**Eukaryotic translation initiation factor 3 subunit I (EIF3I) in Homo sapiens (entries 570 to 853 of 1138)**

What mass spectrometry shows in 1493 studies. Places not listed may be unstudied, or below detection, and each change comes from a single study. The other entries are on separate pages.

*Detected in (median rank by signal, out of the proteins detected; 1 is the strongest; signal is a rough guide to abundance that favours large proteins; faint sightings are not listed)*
subcutaneous adipose tissue  rank 930 of 3900 (3 studies, 680 to 1400)
monocytes  rank 800 of 2900 (4 studies, 640 to 1100)
HCT-15 cells  rank 1100 of 5900 (2 studies, 590 to 1700)
medulloblastoma tumor  rank 1400 of 8300 (1 study)
PeTa cells  rank 910 of 3700 (1 study)
skin tumor  rank 1200 of 6500 (1 study)
AGS cells  rank 1100 of 5300 (3 studies, 790 to 1300)
vertebra bone marrow  rank 1100 of 5400 (1 study)
iPSC-derived astrocytes  rank 1300 of 6800 (4 studies, 840 to 2100)
TT cells  rank 1400 of 8100 (1 study)
iPSC-derived neural cells  rank 1400 of 8300 (1 study)
WI-38 cells  rank 760 of 2500 (1 study)
SK-OV-3 cells  rank 950 of 3900 (5 studies, 480 to 1200)
trophectoderm stem cells  rank 840 of 3000 (1 study)
colon goblet cells  rank 1300 of 6800 (1 study)
iPSC-derived neurons  rank 1300 of 6800 (6 studies, 560 to 1600)
cortical organoids  rank 1100 of 4900 (4 studies, 810 to 1600)
pancreatic islets  rank 1100 of 4700 (3 studies, 520 to 1100)
EBC-1 cells  rank 1100 of 5000 (2 studies, 980 to 1200)
cytotrophoblast progenitor cells  rank 830 of 2900 (1 study)
RH36 cells  rank 1000 of 4300 (1 study)
CD8+ T cell clones  rank 820 of 2800 (1 study)
MDA-MB-435 cells  rank 700 of 2000 (1 study)
retinal pigment epithelium  rank 1300 of 7100 (1 study)
CD4+CCR6+ T cells  rank 1100 of 5000 (1 study)
hepatic progenitor cells  rank 900 of 3400 (1 study)
urothelial tumoroids  rank 960 of 3800 (1 study)
upper respiratory tract swabs (Homo sapiens with Severe acute respiratory syndrome coronavirus 2)  rank 540 of 1200 (1 study)
BJ fibroblasts  rank 780 of 2500 (1 study)
testis  rank 1200 of 5700 (1 study)
embryo  rank 540 of 1200 (1 study)
SNU-387 cells  rank 1200 of 6300 (2 studies, 830 to 1700)
OCI-Ly1 cells  rank 1400 of 7900 (1 study)
soleus muscle  rank 1100 of 4700 (2 studies, 720 to 1400)
monocyte-derived macrophages  rank 980 of 3900 (10 studies, middle half 850 to 1200)
sperm  rank 1100 of 4500 (6 studies, 640 to 1600)
thoracic aorta  rank 1300 of 6800 (1 study)
skin  rank 890 of 3200 (12 studies, middle half 820 to 1100)
aortic endothelial cells  rank 1200 of 6100 (2 studies, 1100 to 1400)
3D bone model  rank 920 of 3300 (1 study)
pheochromocytoma cells  rank 970 of 3600 (1 study)
intestinal epithelial cell monolayers  rank 1200 of 5500 (1 study)
skin-derived mast cells  rank 1000 of 4100 (1 study)
hepatic stellate cells  rank 1300 of 6400 (1 study)
transplanted colon organoids  rank 1100 of 4700 (1 study)
urothelial tumor cells  rank 1000 of 3700 (1 study)
induced neurons  rank 1300 of 5900 (5 studies, 700 to 1800)
valve interstitial cells  rank 1400 of 7600 (1 study)
HLE-B3 cells  rank 1100 of 4600 (1 study)
placenta  rank 650 of 1600 (3 studies, 520 to 1500)
brown adipocytes  rank 910 of 3100 (1 study)
CaOV3 cells  rank 1200 of 5000 (1 study)
QH cells  rank 980 of 3500 (1 study)
metastatic tumor  rank 750 of 2100 (1 study)
colorectal tumor  rank 1100 of 4000 (5 studies, 850 to 3600)
bone marrow mesenchymal stromal cells  rank 1200 of 4800 (2 studies, 1100 to 1200)
honeycomb cyst airway  rank 990 of 3500 (1 study)
iPSC-derived dopaminergic neurons  rank 1600 of 8800 (1 study)
gingival crevicular fluid (Homo sapiens with microbial community)  rank 830 of 2500 (1 study)
cortical neurons  rank 780 of 2200 (1 study)
lung endothelial cells  rank 1500 of 8500 (1 study)
cardiac fibroblasts  rank 950 of 3200 (2 studies, 670 to 1200)
intrahepatic cholangiocarcinoma cell lines  rank 870 of 2700 (1 study)
LGG275 astrocytoma cells  rank 1200 of 5300 (1 study)
cardiac endothelial cells  rank 1500 of 8400 (1 study)
NCI-H292 cells  rank 760 of 2000 (1 study)
colon  rank 1100 of 4300 (9 studies, middle half 890 to 1100)
NCM460 cells  rank 620 of 1300 (1 study)
iPSC-derived macrophages  rank 1100 of 4500 (4 studies, 970 to 1700)
ovarian carcinoma  rank 1100 of 4400 (1 study)
kidney endothelial cells  rank 1600 of 8500 (1 study)
NCI-H660 cells  rank 1700 of 9500 (1 study)
differentiated neurons  rank 970 of 3200 (1 study)
pancreatic tumor epithelium  rank 970 of 3200 (1 study)
kidney tubulointerstitium  rank 1400 of 6800 (1 study)
IGROV1 cells  rank 1200 of 5200 (1 study)
pancreatic β-like cell spheroids  rank 840 of 2400 (1 study)
iris  rank 910 of 2800 (1 study)
CuFi-5 cells  rank 1100 of 3700 (1 study)
iPSC-derived skeletal muscle cells  rank 590 of 1200 (1 study)
chorionic villi  rank 590 of 1100 (2 studies, 490 to 680)
endothelial colony forming cells  rank 1600 of 8300 (1 study)
lung  rank 1000 of 3400 (9 studies, middle half 830 to 1000)
liver endothelial cells  rank 1600 of 8400 (1 study)
blood outgrowth endothelial cells  rank 1600 of 8300 (1 study)
colon mucosa  rank 1000 of 3300 (3 studies, 930 to 1100)
patient-derived tumoroids  rank 1400 of 6600 (1 study)
oral squamous cell carcinoma  rank 1200 of 4600 (1 study)
iPSC-derived cortical neurons  rank 1300 of 5500 (2 studies, 1100 to 1500)
CD8+ T cells  rank 860 of 2400 (4 studies, 610 to 1100)
maternal-fetal contact region  rank 620 of 1200 (1 study)
intestine  rank 900 of 2600 (1 study)
SNU-475 cells  rank 570 of 1000 (1 study)
SGBS preadipocytes  rank 920 of 2600 (1 study)
SUIT-2.028 cells  rank 760 of 1700 (1 study)
platelets  rank 1100 of 3500 (5 studies, 500 to 1700)
pancreatic ductal adenocarcinoma xenograft (Homo sapiens with Mus musculus)  rank 970 of 2800 (1 study)
nasal epithelium ALI culture (Homo sapiens with Severe acute respiratory syndrome coronavirus 2)  rank 1200 of 4300 (1 study)
nasal epithelium ALI culture  rank 1200 of 4300 (1 study)
HCC38 cells  rank 570 of 960 (1 study)
rectal cancer  rank 1200 of 4000 (1 study)
liver metastasis  rank 1600 of 7000 (1 study)
breast  rank 1200 of 4200 (4 studies, 790 to 1400)
craniopharyngioma  rank 1100 of 3600 (1 study)
visceral adipose tissue  rank 900 of 2400 (2 studies, 810 to 990)
K029A cells  rank 1500 of 6600 (1 study)
HBLAK cells  rank 920 of 2400 (1 study)
midbrain organoids  rank 1200 of 4400 (2 studies, 1000 to 1400)
CD4+ CAR-T cells  rank 1300 of 5100 (1 study)
UMRC-2 cells  rank 930 of 2400 (1 study)
intermediate monocytes  rank 1200 of 4100 (1 study)
podocytes  rank 980 of 2700 (2 studies, 800 to 1200)
C3A cells  rank 1100 of 3400 (1 study)
stratum corneum  rank 1100 of 3500 (1 study)
amniotic fluid cells  rank 990 of 2700 (1 study)
CD8+ CAR-T cells  rank 1500 of 6400 (1 study)
glomerulus  rank 1000 of 2900 (2 studies, 780 to 1300)
RC-K8 cells  rank 1700 of 7800 (1 study)
hippocampal graft (Homo sapiens with Mus musculus)  rank 1700 of 7600 (1 study)
adipocytes  rank 1200 of 3700 (2 studies, 750 to 1600)
blood neutrophils  rank 1200 of 4000 (7 studies, 820 to 1900)
tumor interstitial fluid  rank 920 of 2200 (1 study)
small airway  rank 990 of 2600 (1 study)
germinal vesicle oocytes  rank 1500 of 6000 (1 study)
ovary  rank 1200 of 3600 (2 studies, 1000 to 1300)
mitral valve  rank 1100 of 3000 (1 study)
HEK293T cells (Homo sapiens with Human immunodeficiency virus 2)  rank 560 of 810 (1 study)
anterior lens capsule  rank 1400 of 5500 (1 study)
skin mast cells  rank 1100 of 2900 (1 study)
trigeminal ganglion  rank 940 of 2300 (1 study)
KURAMOCHI cells  rank 1400 of 5100 (1 study)
intestinal organoid monolayers (Homo sapiens with microbial community)  rank 1600 of 6300 (1 study)
skeletal muscle myotubes  rank 1200 of 3400 (2 studies, 1100 to 1200)
B cells  rank 1100 of 2900 (3 studies, 650 to 1200)
skin dermal-epidermal junction  rank 600 of 920 (1 study)
tonsil  rank 1200 of 3600 (2 studies)
hepatocyte spheroids  rank 1100 of 3200 (3 studies, 1100 to 1600)
blood platelets  rank 1100 of 3200 (3 studies, 1100 to 1900)
HepaRG cells  rank 950 of 2200 (3 studies, 840 to 1300)
pancreatic cancer cells  rank 1600 of 6300 (3 studies, 600 to 1800)
muscle-tendon tissue  rank 1100 of 3000 (1 study)
seminal vesicle  rank 870 of 1800 (1 study)
myospheres  rank 1000 of 2500 (1 study)
HCCLM3 cells  rank 1600 of 5800 (1 study)
primary hepatocytes  rank 1400 of 4900 (3 studies, 1000 to 1600)
stem cell-derived cardiomyocyte aggregates  rank 1300 of 4000 (1 study)
PEO1 cells  rank 1600 of 6300 (1 study)
glomeruli  rank 1300 of 3800 (2 studies, 1100 to 1400)
right atrium  rank 1500 of 5200 (2 studies)
3D intestinal model  rank 680 of 1100 (1 study)
iPSC-derived midbrain dopaminergic neurons  rank 1700 of 6800 (2 studies)
gingiva  rank 790 of 1400 (1 study)
left atrium  rank 1500 of 5300 (1 study)
skull bone marrow  rank 1400 of 4300 (1 study)
ileum  rank 1200 of 3500 (1 study)
T-ALL cells  rank 960 of 2100 (1 study)
dermal interstitial fluid  rank 750 of 1300 (1 study)
adipose tissue mast cells  rank 1100 of 3000 (1 study)
distal colon  rank 830 of 1600 (1 study)
bone marrow  rank 1300 of 3800 (2 studies, 1200 to 1400)
kidney tubules  rank 1500 of 5000 (1 study)
endometrial stromal cells  rank 760 of 1300 (1 study)
gastric tumor tissue immune cells  rank 860 of 1600 (1 study)
breast tumor  rank 1200 of 3200 (9 studies, middle half 690 to 1300)
stem cell-derived islets  rank 1500 of 4700 (1 study)
exocrine pancreas parenchyma  rank 1100 of 2500 (1 study)
HFE145 cells  rank 1000 of 2400 (1 study)
tear fluid  rank 1200 of 3000 (5 studies, 790 to 1700)
Purkinje cells  rank 1300 of 3400 (1 study)
bone marrow stromal stem cells  rank 1300 of 3700 (1 study)
MKN45 cells  rank 1100 of 2400 (1 study)
epithelium overlying fibroblastic foci  rank 1100 of 2500 (1 study)
H292 cells  rank 890 of 1700 (1 study)
JJN-3 cells  rank 2000 of 8400 (1 study)
lymph node  rank 980 of 2000 (1 study)
liver  rank 1500 of 4700 (19 studies, middle half 1100 to 1800)
frontal cortex  rank 1400 of 4100 (3 studies, 1300 to 2200)
NCI-H929 cells  rank 2000 of 8500 (1 study)
type 2 skeletal muscle fibers  rank 970 of 1900 (1 study)
neutrophils  rank 1200 of 3100 (4 studies, 630 to 1500)
pancreatic stroma  rank 1000 of 2000 (1 study)
proximal colon  rank 890 of 1600 (1 study)
substantia nigra  rank 1600 of 5000 (2 studies, 1500 to 1700)
high-grade glioma  rank 1500 of 4600 (1 study)
teratoma  rank 1300 of 3400 (1 study)
esophageal epithelium  rank 1100 of 2500 (1 study)
heart left ventricle  rank 1700 of 5500 (3 studies, 1500 to 2000)
hepatocyte-like cells  rank 1300 of 3300 (1 study)
cardiac microtissue  rank 1300 of 3300 (1 study)
fibroblastic foci  rank 1000 of 2000 (2 studies, 850 to 1200)
paraganglioma  rank 1400 of 3500 (1 study)
dentate gyrus  rank 1600 of 4900 (1 study)
choroid plexus organoids  rank 1900 of 6300 (1 study)
colorectal adenoma  rank 1700 of 5200 (2 studies, 1100 to 2200)
epidermis  rank 1100 of 2300 (3 studies, 690 to 1100)
kidney  rank 1300 of 3200 (7 studies, 860 to 2200)
triple-negative breast cancer cells  rank 1100 of 2300 (1 study)
carotid atherosclerotic plaque  rank 1600 of 4400 (1 study)
colon submucosa/wall  rank 1300 of 3000 (1 study)
mature scar  rank 890 of 1400 (1 study)
heart  rank 1500 of 4200 (3 studies, 1500 to 2000)
prostate  rank 1200 of 2500 (3 studies, 960 to 1500)
skeletal muscle fibers  rank 1200 of 2400 (3 studies, 800 to 1400)
brain  rank 1700 of 4900 (4 studies)
dermis  rank 1000 of 1800 (2 studies, 560 to 1500)
CA1 region of hippocampus  rank 1800 of 5300 (1 study)
decidua  rank 1100 of 1900 (1 study)
nasal secretions  rank 910 of 1400 (1 study)
kidney cortex  rank 1700 of 4600 (2 studies, 1500 to 1900)
nasal mucosa  rank 1600 of 4000 (1 study)
myocardium  rank 1300 of 2800 (1 study)
pancreatic ductal adenocarcinoma cells  rank 950 of 1400 (1 study)
2-cell embryo  rank 2000 of 6100 (1 study)
cerebral cortex  rank 1900 of 5500 (4 studies, 1300 to 2200)
endometrium  rank 1600 of 4000 (1 study)
left ventricle myocardium  rank 1400 of 2800 (1 study)
tumor-associated macrophages  rank 1800 of 4700 (2 studies, 610 to 2900)
amnion  rank 1200 of 2100 (1 study)
adrenal gland  rank 2100 of 6300 (3 studies, 1600 to 4300)
lung alveoli  rank 1100 of 1700 (1 study)
aortic valve  rank 1600 of 3800 (1 study)
left ventricle  rank 1900 of 5000 (5 studies, 1600 to 2600)
olfactory mucosa  rank 1500 of 3300 (1 study)
ReN-derived astrocytes  rank 1300 of 2300 (1 study)
meningioma  rank 1200 of 2100 (1 study)
terminal ileum  rank 1000 of 1500 (1 study)
infrarenal aorta  rank 1300 of 2300 (1 study)
skeletal muscle  rank 1500 of 3100 (8 studies, middle half 1300 to 1700)
meninges  rank 1500 of 3100 (1 study)
entorhinal cortex  rank 1900 of 4800 (1 study)
sputum  rank 1200 of 1800 (1 study)
NUGC-4 cells  rank 1300 of 2300 (1 study)
type 1 skeletal muscle fibers  rank 1200 of 1900 (1 study)
glioblastoma tumor  rank 1500 of 3100 (1 study)
olfactory bulb  rank 1500 of 3000 (2 studies, 1400 to 1700)
proximal tubular epithelial cells  rank 2200 of 6400 (1 study)
thyroid  rank 1200 of 1900 (1 study)
sonicate fluid  rank 1500 of 2700 (1 study)
hippocampus  rank 1800 of 4200 (3 studies, 1600 to 2200)
perirhinal cortex  rank 2000 of 4900 (1 study)
prefrontal cortex  rank 2700 of 8500 (1 study)
hepatocytes  rank 1700 of 3500 (7 studies, 1400 to 2000)
femoral artery  rank 1800 of 3600 (1 study)
sensorimotor cortex  rank 1700 of 3200 (1 study)
ventricular zone  rank 1500 of 2600 (1 study)
pleura  rank 2200 of 5500 (1 study)
right atrial appendage  rank 1800 of 3900 (1 study)
air-liquid interface bronchial epithelial cultures (Homo sapiens with Rhinovirus C)  rank 1300 of 1900 (1 study)
adrenal medulla  rank 1500 of 2400 (1 study)
premotor cortex  rank 1800 of 3700 (1 study)
middle temporal gyrus  rank 1700 of 3200 (1 study)
anus  rank 1500 of 2600 (1 study)
interventricular septum  rank 2300 of 5400 (1 study)
bile duct  rank 2100 of 4600 (1 study)
cerebellum  rank 1800 of 3500 (4 studies, 1600 to 2200)
dorsolateral prefrontal cortex  rank 1700 of 2800 (1 study)
uterine fluid  rank 1600 of 2400 (1 study)
macrophages  rank 1900 of 3600 (2 studies, 1600 to 2300)
dental plaque (microbial community with Homo sapiens)  rank 1600 of 2500 (1 study)
white matter  rank 2700 of 6900 (1 study)
jejunal enteroids  rank 2700 of 6700 (1 study)
brainstem  rank 2100 of 4000 (1 study)
jejunal mucosa  rank 2800 of 6400 (1 study)
spleen  rank 2000 of 3200 (1 study)
temporal cortex  rank 2800 of 5300 (1 study)
temporal artery  rank 2600 of 4200 (1 study)
jejunal enterocytes  rank 3100 of 6200 (1 study)
occipital artery  rank 2900 of 4200 (1 study)
mammary xenograft tumor (Homo sapiens with Mus musculus)  rank 5000 of 8100 (1 study)

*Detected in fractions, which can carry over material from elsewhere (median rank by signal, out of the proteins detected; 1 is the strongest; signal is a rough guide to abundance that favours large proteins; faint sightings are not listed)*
IMR-90 cells, soluble fraction  rank 260 of 7100 (1 study)
K562 cells, NP-40-soluble fraction  rank 250 of 5400 (1 study)
HEK293 cells, cytosol  rank 220 of 3500 (1 study)
SW1353 cells, ribosomes  rank 73 of 360 (1 study)
HEK293F cells, sucrose cushion pellet  rank 190 of 2000 (1 study)
fetal cortex cerebroids, soluble ECM fraction  rank 240 of 2800 (1 study)
Expi293F cells, extracellular vesicles  rank 250 of 2900 (1 study)
BLaER1 cells, chromatin  rank 320 of 4800 (1 study)
Huh7 cells, culture medium  rank 180 of 1400 (1 study)
HEK293F cells, cytoplasm  rank 370 of 5700 (1 study)
1411H cells, culture medium  rank 160 of 990 (1 study)
HEK293T cells, microsomes  rank 400 of 6400 (1 study)
KM12L4a cells, culture medium  rank 270 of 2700 (1 study)
HEK293F cells, cytosol  rank 280 of 2900 (1 study)
U2OS cells, microtubule-enriched residue  rank 280 of 2800 (1 study)